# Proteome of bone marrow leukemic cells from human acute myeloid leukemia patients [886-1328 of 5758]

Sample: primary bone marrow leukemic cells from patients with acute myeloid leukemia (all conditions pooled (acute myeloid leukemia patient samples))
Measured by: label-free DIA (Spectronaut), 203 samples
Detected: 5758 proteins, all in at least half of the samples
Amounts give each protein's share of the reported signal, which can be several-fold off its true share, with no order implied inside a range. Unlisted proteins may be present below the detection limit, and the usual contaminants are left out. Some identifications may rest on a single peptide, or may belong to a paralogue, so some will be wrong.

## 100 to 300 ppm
Adenomatous polyposis coli protein (APC)
Cyclic AMP-dependent transcription factor ATF-1 (ATF1)
ATP synthase F(1) complex subunit delta, mitochondrial (ATP5F1D)
Transcription factor BTF3 homolog 4 (BTF3L4)
Coatomer subunit alpha (COPA)
Cathepsin S (CTSS)
Nucleolar RNA helicase 2 (DDX21)
Protein diaphanous homolog 1 (DIAPH1)
Dynamin-2 (DNM2)
Eukaryotic translation initiation factor 3 subunit H (EIF3H)
Host cell factor 1 (HCFC1)
DNA replication licensing factor MCM6 (MCM6)
DNA replication licensing factor MCM7 (MCM7)
NADH dehydrogenase [ubiquinone] 1 alpha subcomplex subunit 13 (NDUFA13)
NADH dehydrogenase [ubiquinone] 1 beta subcomplex subunit 2, mitochondrial (NDUFB2)
NADH dehydrogenase [ubiquinone] 1 beta subcomplex subunit 4 (NDUFB4)
Programmed cell death protein 10 (PDCD10)
Programmed cell death protein 6 (PDCD6)
Membrane-associated progesterone receptor component 2 (PGRMC2)
Perilipin-3 (PLIN3)
Serine/threonine-protein phosphatase 2A 65 kDa regulatory subunit A alpha isoform (PPP2R1A)
Small ribosomal subunit protein uS8 (RPS15A)
Phosphatidylinositol-3-phosphatase SAC1 (SACM1L)
Scaffold attachment factor B1 (SAFB)
S-phase kinase-associated protein 1 (SKP1)
Transcription elongation factor SPT4 (SUPT4H1)
Tyrosine--tRNA ligase, cytoplasmic (YARS1)

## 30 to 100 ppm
Palmitoyl-protein thioesterase ABHD10, mitochondrial (ABHD10)
Putative protein-lysine deacylase ABHD14B (ABHD14B)
Beta-centractin (ACTR1B)
Alcohol dehydrogenase class-3 (ADH5)
Adenosine kinase (ADK)
Adenylosuccinate synthetase isozyme 2 (ADSS2)
Mitochondrial inner membrane m-AAA protease component AFG3L2 (AFG3L2)
Alpha-fetoprotein (AFP)
N(4)-(beta-N-acetylglucosaminyl)-L-asparaginase (AGA)
Acylglycerol kinase, mitochondrial (AGK)
Alkyldihydroxyacetonephosphate synthase, peroxisomal (AGPS)
S-adenosylhomocysteine hydrolase-like protein 1 (AHCYL1)
Activator of 90 kDa heat shock protein ATPase homolog 1 (AHSA1)
Allograft inflammatory factor 1 (AIF1)
AH receptor-interacting protein (AIP)
Aflatoxin B1 aldehyde reductase member 2 (AKR7A2)
Aldehyde dehydrogenase, mitochondrial (ALDH2)
Fructose-bisphosphate aldolase C (ALDOC)
AP-1 complex subunit beta-1 (AP1B1)
AP-1 complex subunit mu-1 (AP1M1)
AP-2 complex subunit alpha-2 (AP2A2)
AP-2 complex subunit beta (AP2B1)
AP-2 complex subunit mu (AP2M1)
Amyloid beta A4 precursor protein-binding family B member 1-interacting protein (APBB1IP)
Apoptosis inhibitor 5 (API5)
Coatomer subunit delta (ARCN1)
Arginine and glutamate-rich protein 1 (ARGLU1)
Rho GTPase-activating protein 1 (ARHGAP1)
Rho GTPase-activating protein 17 (ARHGAP17)
Rho GTPase-activating protein 45 (ARHGAP45)
Actin-related protein 2/3 complex subunit 5-like protein (ARPC5L)
cAMP-regulated phosphoprotein 19 (ARPP19)
Aspartyl/asparaginyl beta-hydroxylase (ASPH)
ATP synthase peripheral stalk subunit F6, mitochondrial (ATP5PF)
V-type proton ATPase subunit d 1 (ATP6V0D1)
V-type proton ATPase subunit E 1 (ATP6V1E1)
V-type proton ATPase subunit G 1 (ATP6V1G1)
Mitochondrial dicarboxylate carrier (B4DLN1)
Brain acid soluble protein 1 (BASP1)
D-beta-hydroxybutyrate dehydrogenase, mitochondrial (BDH1)
BH3-interacting domain death agonist (BID)
Biliverdin reductase A (BLVRA)
BolA-like protein 2 (BOLA2)
ADP-ribosyl cyclase/cyclic ADP-ribose hydrolase 2 (BST1)
Leydig cell tumor 10 kDa protein homolog (C19orf53)
Complement C3 (C3)
Calumenin (CALU)
Cathelicidin antimicrobial peptide (CAMP)
Cullin-associated NEDD8-dissociated protein 1 (CAND1)
Core-binding factor subunit beta (CBFB)
Chromobox protein homolog 1 (CBX1)
Chromobox protein homolog 5 (CBX5)
Cell division cycle and apoptosis regulator protein 1 (CCAR1)
Copper chaperone for superoxide dismutase (CCS)
T-complex protein 1 subunit eta (CCT7)
Leukocyte surface antigen CD47 (CD47)
Leukocyte surface antigen CD53 (CD53)
Cell division cycle 5-like protein (CDC5L)
Protein CDV3 homolog (CDV3)
Cell adhesion molecule CEACAM8 (CEACAM8)
MICOS complex subunit MIC19 (CHCHD3)
Chromodomain-helicase-DNA-binding protein 4 (CHD4)
Calcium homeostasis endoplasmic reticulum protein (CHERP)
Chitinase domain-containing protein 1 (CHID1)
Charged multivesicular body protein 1b (CHMP1B)
Charged multivesicular body protein 2a (CHMP2A)
Citron Rho-interacting kinase (CIT)
Calmegin (CLGN)
CAP-Gly domain-containing linker protein 1 (CLIP1)
UMP-CMP kinase (CMPK1)
2',3'-cyclic-nucleotide 3'-phosphodiesterase (CNP)
Cytochrome c oxidase assembly factor 6 homolog (COA6)
Coatomer subunit beta (COPB1)
Coatomer subunit beta' (COPB2)
Coatomer subunit epsilon (COPE)
Coatomer subunit gamma-2 (COPG2)
Coronin-7 (CORO7)
Cytochrome c oxidase copper chaperone (COX17)
Copine-1 (CPNE1)
Oxygen-dependent coproporphyrinogen-III oxidase, mitochondrial (CPOX)
Carnitine O-palmitoyltransferase 2, mitochondrial (CPT2)
Probable serine carboxypeptidase CPVL (CPVL)
Cyclic AMP-responsive element-binding protein 1 (CREB1)
Crk-like protein (CRKL)
Cytokine receptor-like factor 3 (CRLF3)
Tyrosine-protein kinase CSK (CSK)
Casein kinase II subunit alpha (CSNK2A1)
Casein kinase II subunit beta (CSNK2B)
C-terminal-binding protein 1 (CTBP1)
Cytochrome b5 type B (CYB5B)
Cytochrome b-245 light chain (CYBA)
Cytochrome c (CYCS)
Cytoplasmic FMR1-interacting protein 1 (CYFIP1)
Aspartate--tRNA ligase, mitochondrial (DARS2)
DAZ-associated protein 1 (DAZAP1)
Acyl-CoA-binding protein (DBI)
Drebrin-like protein (DBNL)
Deoxycytidine kinase (DCK)
m7GpppX diphosphatase (DCPS)
Dynactin subunit 2 (DCTN2)
L-xylulose reductase (DCXR)
ATP-dependent RNA helicase DDX18 (DDX18)
ATP-dependent RNA helicase DDX42 (DDX42)
Probable ATP-dependent RNA helicase DDX46 (DDX46)
Probable ATP-dependent RNA helicase DDX6 (DDX6)
DnaJ homolog subfamily B member 11 (DNAJB11)
DnaJ homolog subfamily C member 8 (DNAJC8)
DnaJ homolog subfamily C member 9 (DNAJC9)
5-hydroxymethyl-dUMP N-hydrolase (DNPH1)
Dedicator of cytokinesis protein 8 (DOCK8)
Dolichol-phosphate mannosyltransferase subunit 1 (DPM1)
Dolichol-phosphate mannosyltransferase subunit 3 (DPM3)
Dihydropyrimidinase-related protein 3 (DPYSL3)
Thymidylate kinase (DTYMK)
Cytoplasmic dynein 1 heavy chain 1 (DYNC1H1)
Cytoplasmic dynein 1 intermediate chain 2 (DYNC1I2)
Dynein light chain 2, cytoplasmic (DYNLL2)
Endothelin-converting enzyme 1 (ECE1)
Endothelial differentiation-related factor 1 (EDF1)
Eukaryotic translation initiation factor 1A, Y-chromosomal (EIF1AY/EIF1AX)
Eukaryotic translation initiation factor 1b (EIF1B/EIF1)
Eukaryotic translation initiation factor 2 subunit 1 (EIF2S1)
Eukaryotic translation initiation factor 3 subunit E (EIF3E)
Eukaryotic translation initiation factor 3 subunit G (EIF3G)
Eukaryotic translation initiation factor 3 subunit J (EIF3J)
Eukaryotic initiation factor 4A-III (EIF4A3)
Eukaryotic translation initiation factor 4E-binding protein 1 (EIF4EBP1)
Eukaryotic translation initiation factor 4 gamma 1 (EIF4G1)
Elongin-B (ELOB)
Elongin-C (ELOC)
Embigin (EMB)
Beta-enolase (ENO3)
Extended synaptotagmin-2 (ESYT2)
DUF3456 domain-containing protein (F8W031)
Fumarylacetoacetase (FAH)
Protein FAM98B (FAM98B)
Phenylalanine--tRNA ligase alpha subunit (FARSA)
High affinity immunoglobulin epsilon receptor subunit gamma (FCER1G)
NADPH:adrenodoxin oxidoreductase, mitochondrial (FDXR)
Flap endonuclease 1 (FEN1)
Fibrinogen gamma chain (FGG)
Mitochondrial fission 1 protein (FIS1)
Peptidyl-prolyl cis-trans isomerase FKBP4 (FKBP4)
Peptidyl-prolyl cis-trans isomerase FKBP5 (FKBP5)
Peptidyl-prolyl cis-trans isomerase FKBP8 (FKBP8)
Formin-like protein 1 (FMNL1)
Fascin (FSCN1)
FUN14 domain-containing protein 2 (FUNDC2)
Glyoxalase domain-containing protein 4 (GLOD4)
Glutaminase kidney isoform, mitochondrial (GLS)
Ganglioside GM2 activator (GM2A)
Guanine nucleotide-binding protein G(i) subunit alpha-3 (GNAI3)
Guanine nucleotide-binding protein subunit beta-4 (GNB4)
Golgi reassembly-stacking protein 2 (GORASP2)
Platelet glycoprotein Ib alpha chain (GP1BA)
Glutathione S-transferase kappa 1 (GSTK1)
Transcription initiation factor IIA subunit 1 (GTF2A1)
General transcription factor II-I (GTF2I)
Beta-glucuronidase (GUSB)
Histidine--tRNA ligase, cytoplasmic (HARS1)
Hepatoma-derived growth factor-related protein 2 (HDGFL2)
Haloacid dehalogenase-like hydrolase domain-containing protein 2 (HDHD2)
Heme-binding protein 1 (HEBP1)
Beta-hexosaminidase subunit alpha (HEXA)
3-hydroxyisobutyrate dehydrogenase, mitochondrial (HIBADH)
3-hydroxyisobutyryl-CoA hydrolase, mitochondrial (HIBCH)
Adenosine 5'-monophosphoramidase HINT2 (HINT2)
Huntingtin-interacting protein 1-related protein (HIP1R)
HLA class II histocompatibility antigen, DP beta 1 chain (HLA-DPB1)
High mobility group protein B3 (HMGB3)
Hydroxymethylglutaryl-CoA lyase, mitochondrial (HMGCL)
Heterogeneous nuclear ribonucleoprotein U-like protein 1 (HNRNPUL1)
Hippocalcin-like protein 1 (HPCAL1)
Very-long-chain 3-oxoacyl-CoA reductase (HSD17B12)
Hydroxysteroid dehydrogenase-like protein 2 (HSDL2)
Isoleucine--tRNA ligase, cytoplasmic (IARS1)
Immunoglobulin heavy constant mu (IGHM)
Pro-interleukin-16 (IL16)
Inositol monophosphatase 1 (IMPA1)
Inosine-5'-monophosphate dehydrogenase 1 (IMPDH1)
Importin-5 (IPO5)
Isochorismatase domain-containing protein 1 (ISOC1)
IST1 homolog (IST1)
Integrin alpha-L (ITGAL)
Integrin beta-1 (ITGB1)
Inositol 1,4,5-trisphosphate-gated calcium channel ITPR2 (ITPR2)
Isovaleryl-CoA dehydrogenase, mitochondrial (IVD)
Voltage-gated potassium channel subunit beta-2 (KCNAB2)
Leukocyte-associated immunoglobulin-like receptor 1 (LAIR1)
Ragulator complex protein LAMTOR1 (LAMTOR1)
Ragulator complex protein LAMTOR3 (LAMTOR3)
Glutathione S-transferase LANCL1 (LANCL1)
Leucine--tRNA ligase, cytoplasmic (LARS1)
Mitochondrial proton/calcium exchanger protein (LETM1)
Galectin-3-binding protein (LGALS3BP)
Galectin-9 (LGALS9)
Lysophosphatidylcholine acyltransferase 2 (LPCAT2)
Alpha-2-macroglobulin receptor-associated protein (LRPAP1)
U6 snRNA-associated Sm-like protein LSm6 (LSM6)
U6 snRNA-associated Sm-like protein LSm7 (LSM7)
Leukotriene A-4 hydrolase (LTA4H)
Cation-dependent mannose-6-phosphate receptor (M6PR)
Dolichyl-diphosphooligosaccharide--protein glycosyltransferase subunit MAGT1 (MAGT1)
MAP kinase-activated protein kinase 3 (MAPKAPK3)
Mitochondrial antiviral-signaling protein (MAVS)
Muscleblind-like protein 1 (MBNL1)
DNA replication licensing factor MCM4 (MCM4)
DNA replication licensing factor MCM5 (MCM5)
Nuclear protein MDM1 (MDM1)
Major facilitator superfamily domain-containing protein 10 (MFSD10)
Microsomal glutathione S-transferase 1 (MGST1)
Proliferation marker protein Ki-67 (MKI67)
3-mercaptopyruvate sulfurtransferase (MPST)
Small ribosomal subunit protein mS34 (MRPS34)
mRNA turnover protein 4 homolog (MRTO4)
Metastasis-associated protein MTA1 (MTA1)
Protein LYRIC (MTDH)
Metal-response element-binding transcription factor 2 (MTF2)
Major vault protein (MVP)
Myeloid-associated differentiation marker (MYADM)
Myeloid-derived growth factor (MYDGF)
Unconventional myosin-XVIIIa (MYO18A)
Nicotinamide phosphoribosyltransferase (NAMPT)
N-acetylneuraminate-9-phosphate synthase (NANS)
Nicotinate phosphoribosyltransferase (NAPRT)
Asparagine--tRNA ligase, cytoplasmic (NARS1)
Neutrophil cytosol factor 1 (NCF1)
Neutrophil cytosol factor 2 (NCF2)
BOS complex subunit NCLN (NCLN)
NADH dehydrogenase [ubiquinone] 1 alpha subcomplex subunit 2 (NDUFA2)
NADH dehydrogenase [ubiquinone] 1 alpha subcomplex subunit 8 (NDUFA8)
NADH dehydrogenase [ubiquinone] iron-sulfur protein 4, mitochondrial (NDUFS4)
NADH dehydrogenase [ubiquinone] iron-sulfur protein 5 (NDUFS5)
NADH dehydrogenase [ubiquinone] flavoprotein 2, mitochondrial (NDUFV2)
Adaptin ear-binding coat-associated protein 2 (NECAP2)
H/ACA ribonucleoprotein complex subunit 2 (NHP2)
Protein NipSnap homolog 2 (NIPSNAP2)
Protein NipSnap homolog 3A (NIPSNAP3A)
BOS complex subunit NOMO3 (NOMO3/NOMO2)
28S rRNA (cytosine(4447)-C(5))-methyltransferase (NOP2)
Nucleolar protein 58 (NOP58)
NPC intracellular cholesterol transporter 2 (NPC2)
Puromycin-sensitive aminopeptidase (NPEPPS)
Vesicle-fusing ATPase (NSF)
NSFL1 cofactor p47 (NSFL1C)
Nuclear ubiquitous casein and cyclin-dependent kinase substrate 1 (NUCKS1)
Nuclear migration protein nudC (NUDC)
Nuclear pore complex protein Nup50 (NUP50)
Nuclear pore complex protein Nup93 (NUP93)
Ornithine aminotransferase, mitochondrial (OAT)
OCIA domain-containing protein 1 (OCIAD1)
2-oxoglutarate dehydrogenase complex component E1 (OGDH)
Osteoclast-stimulating factor 1 (OSTF1)
Platelet-activating factor acetylhydrolase IB subunit alpha1 (PAFAH1B3)
Serine/threonine-protein kinase PAK 1 (PAK1)
Propionyl-CoA carboxylase beta chain, mitochondrial (PCCB)
Phosphoenolpyruvate carboxykinase [GTP], mitochondrial (PCK2)
Protein piccolo (PCLO)
Sister chromatid cohesion protein PDS5 homolog B (PDS5B)
Xaa-Pro dipeptidase (PEPD)
Phosphoglucomutase-1 (PGM1)
Membrane-associated progesterone receptor component 1 (PGRMC1)
PHD finger-like domain-containing protein 5A (PHF5A)
D-3-phosphoglycerate dehydrogenase (PHGDH)
Phosphatidylinositol 5-phosphate 4-kinase type-2 alpha (PIP4K2A)
Pyridoxal phosphate homeostasis protein (PLPBP)
Pinin (PNN)
Peptidyl-prolyl cis-trans isomerase H (PPIH)
Peptidyl-prolyl cis-trans isomerase-like 1 (PPIL1)
Serine/threonine-protein phosphatase PP1-beta catalytic subunit (PPP1CB)
Protein phosphatase 1 regulatory subunit 7 (PPP1R7)
Serine/threonine-protein phosphatase 2B catalytic subunit beta isoform (PPP3CB)
Guanine nucleotide-exchange factor SEC12 (PREB)
Bone marrow proteoglycan (PRG2)
cAMP-dependent protein kinase catalytic subunit beta (PRKACB)
cAMP-dependent protein kinase type I-alpha regulatory subunit (PRKAR1A)
Protein kinase C delta type (PRKCD)
Pre-mRNA-processing-splicing factor 8 (PRPF8)
Proteasome subunit alpha type-2 (PSMA2)
Proteasome subunit beta type-2 (PSMB2)
Proteasome subunit beta type-4 (PSMB4)
Proteasome subunit beta type-6 (PSMB6)
26S proteasome non-ATPase regulatory subunit 1 (PSMD1)
26S proteasome non-ATPase regulatory subunit 13 (PSMD13)
26S proteasome non-ATPase regulatory subunit 5 (PSMD5)
26S proteasome non-ATPase regulatory subunit 7 (PSMD7)
26S proteasome non-ATPase regulatory subunit 8 (PSMD8)
Polypyrimidine tract-binding protein 3 (PTBP3)
Serine/threonine-protein phosphatase 2A activator (PTPA)
Ras-related protein Rab-1A (RAB1A)
Ras-related protein Rab-2A (RAB2A)
Ras-related protein Rab-32 (RAB32)
Ras-related protein Rab-5B (RAB5B)
Ras-related protein Rab-8A (RAB8A)
UV excision repair protein RAD23 homolog A (RAD23A)
Ran GTPase-activating protein 1 (RANGAP1)
Arginine--tRNA ligase, cytoplasmic (RARS1)
Ribonucleoprotein PTB-binding 1 (RAVER1)
RNA-binding protein 12 (RBM12)
RNA-binding protein 14 (RBM14)
RNA-binding protein 3 (RBM3)
RNA-binding protein 4 (RBM4)
CapZ-interacting protein (RCSD1)
ATP-dependent DNA helicase Q1 (RECQL)
ATP-dependent DNA helicase Q5 (RECQL5)
Transcription factor p65 (RELA)
Ribonuclease H2 subunit A (RNASEH2A)
Ribonuclease H2 subunit C (RNASEH2C)
Ribonuclease T2 (RNASET2)
Small ribosomal subunit protein eS17 (RPS17)
Small ribosomal subunit protein eS24 (RPS24)
Ribosomal RNA processing protein 36 homolog (RRP36)
Ras suppressor protein 1 (RSU1)
RNA transcription, translation and transport factor protein (RTRAF)
Sorting and assembly machinery component 50 homolog (SAMM50)
Histone deacetylase complex subunit SAP18 (SAP18)
Serine--tRNA ligase, cytoplasmic (SARS1)
Serine--tRNA ligase, mitochondrial (SARS2)
Secretory carrier-associated membrane protein 2 (SCAMP2)
Protein SCO1 homolog, mitochondrial (SCO1)
Stromal cell-derived factor 2-like protein 1 (SDF2L1)
Protein transport protein Sec31A (SEC31A)
Protein sel-1 homolog 1 (SEL1L)
Septin-2 (SEPTIN2)
Septin-9 (SEPTIN9)
Serpin B6 (SERPINB6)
Splicing factor 3A subunit 2 (SF3A2)
Splicing factor 3B subunit 3 (SF3B3)
Sideroflexin-3 (SFXN3)
Mitochondrial 2-oxoglutarate/malate carrier protein (SLC25A11)
SRA stem-loop-interacting RNA-binding protein, mitochondrial (SLIRP)
Stromal membrane-associated protein 2 (SMAP2)
SWI/SNF-related matrix-associated actin-dependent regulator of chromatin subfamily A member 5 (SMARCA5)
SWI/SNF complex subunit SMARCC2 (SMARCC2)
Structural maintenance of chromosomes protein 1A (SMC1A)
WD40 repeat-containing protein SMU1 (SMU1)
Synaptosomal-associated protein 23 (SNAP23)
U2 small nuclear ribonucleoprotein B'' (SNRPB2)
Sorting nexin-3 (SNX3)
Nuclear autoantigen Sp-100 (SP100)
Spectrin alpha chain, non-erythrocytic 1 (SPTAN1)
Spectrin beta chain, non-erythrocytic 1 (SPTBN1)
Spermidine synthase (SRM)
Signal recognition particle 9 kDa protein (SRP9)
Signal recognition particle receptor subunit beta (SRPRB)
Serine/arginine repetitive matrix protein 1 (SRRM1)
Serine/arginine-rich splicing factor 9 (SRSF9)
Translocon-associated protein subunit gamma (SSR3)
Cohesin subunit SA-2 (STAG2)
Signal transducer and activator of transcription 3 (STAT3)
Stromal interaction molecule 1 (STIM1)
Stimulator of interferon genes protein (STING1)
Stomatin-like protein 2, mitochondrial (STOML2)
Succinate--CoA ligase [GDP-forming] subunit beta, mitochondrial (SUCLG2)
FACT complex subunit SPT16 (SUPT16H)
TATA-binding protein-associated factor 2N (TAF15)
Tapasin (TAPBP)
Threonine--tRNA ligase 1, cytoplasmic (TARS1)
Tubulin-specific chaperone A (TBCA)
Tubulin-folding cofactor B (TBCB)
F-box-like/WD repeat-containing protein TBL1XR1 (TBL1XR1)
Thromboxane-A synthase (TBXAS1)
Transcription elongation factor A protein 1 (TCEA1)
Transcription elongation regulator 1 (TCERG1)
Treacle protein (TCOF1)
Very-long-chain enoyl-CoA reductase (TECR)
Telomeric repeat-binding factor 2-interacting protein 1 (TERF2IP)
Protein TFG (TFG)
Mitochondrial import inner membrane translocase subunit Tim13 (TIMM13)
Mitochondrial import inner membrane translocase subunit TIM44 (TIMM44)
Mitochondrial import inner membrane translocase subunit Tim8 A (TIMM8A)
Triokinase/FMN cyclase (TKFC)
Calcium load-activated calcium channel (TMCO1)
Transmembrane protein 33 (TMEM33)
Thiol S-methyltransferase TMT1A (TMT1A)
Protein disulfide-isomerase TMX3 (TMX3)
Thioredoxin-related transmembrane protein 4 (TMX4)
Transportin-1 (TNPO1)
Mitochondrial import receptor subunit TOM70 (TOMM70)
Tumor protein D54 (TPD52L2)
Nucleoprotein TPR (TPR)
Transformer-2 protein homolog alpha (TRA2A)
Heat shock protein 75 kDa, mitochondrial (TRAP1)
Elongation factor Ts, mitochondrial (TSFM)
Thiosulfate sulfurtransferase (TST)
Tubulin alpha-4A chain (TUBA4A)
Twinfilin-2 (TWF2)
Thioredoxin domain-containing protein 17 (TXNDC17)
Thioredoxin reductase 1, cytoplasmic (TXNRD1)
SUMO-activating enzyme subunit 2 (UBA2)
Putative ubiquitin-conjugating enzyme E2 N-like (UBE2NL)
Ubiquitin-conjugating enzyme E2 variant 2 (UBE2V2)
Ubiquitin-like protein 5 (UBL5)
Ubiquilin-4 (UBQLN4)
UBX domain-containing protein 1 (UBXN1)
Protein unc-13 homolog D (UNC13D)
Cytochrome b-c1 complex subunit 9 (UQCR10)
Uroporphyrinogen decarboxylase (UROD)
Ubiquitin carboxyl-terminal hydrolase 14 (USP14)
Ubiquitin carboxyl-terminal hydrolase 40 (USP40)
Ubiquitin carboxyl-terminal hydrolase 5 (USP5)
Ubiquitin carboxyl-terminal hydrolase 7 (USP7)
Vesicle-associated membrane protein 2 (VAMP2)
Vacuolar ATPase assembly integral membrane protein VMA21 (VMA21)
Vacuolar protein sorting-associated protein 29 (VPS29)
Vacuolar protein sorting-associated protein 35 (VPS35)
Vacuolar protein sorting-associated protein 4B (VPS4B)
Serine/threonine-protein kinase VRK1 (VRK1)
Vitronectin (VTN)
Actin nucleation-promoting factor WAS (WAS)
WD repeat-containing protein 18 (WDR18)
WD repeat-containing protein 43 (WDR43)
Xaa-Pro aminopeptidase 1 (XPNPEP1)
YLP motif-containing protein 1 (YLPM1)
BUB3-interacting and GLEBS motif-containing protein ZNF207 (ZNF207)
Zinc finger Ran-binding domain-containing protein 2 (ZRANB2)